Title: TRIM69 (E3 ubiquitin-protein ligase TRIM69), Homo sapiens

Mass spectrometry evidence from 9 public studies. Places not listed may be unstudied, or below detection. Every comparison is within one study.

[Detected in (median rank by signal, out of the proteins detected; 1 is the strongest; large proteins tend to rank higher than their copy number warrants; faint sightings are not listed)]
- pelvis | no. 460 of 5400 (1 study)
- vertebra | no. 620 of 5700 (1 study)
- skull | no. 950 of 5100 (1 study)
- pelvis bone marrow | no. 1900 of 5500 (1 study)
- sperm | no. 1900 of 5000 (4 studies, 950 to 2300)
- mesenchymal stem cells | no. 2900 of 6800 (1 study)
- iPSC-derived macrophages | no. 3500 of 9100 (1 study)
- Huh7 cells (Homo sapiens with SARS coronavirus) | no. 4400 of 6500 (1 study)

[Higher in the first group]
- DON plus prostratin vs untreated, in human U937 promonocytic cells: 1.3× (n=3)

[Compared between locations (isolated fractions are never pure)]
- skull vs pelvis, in Homo sapiens: 2× lower (n=15)
- skull vs vertebra, in Homo sapiens: 1.8× lower (n=15)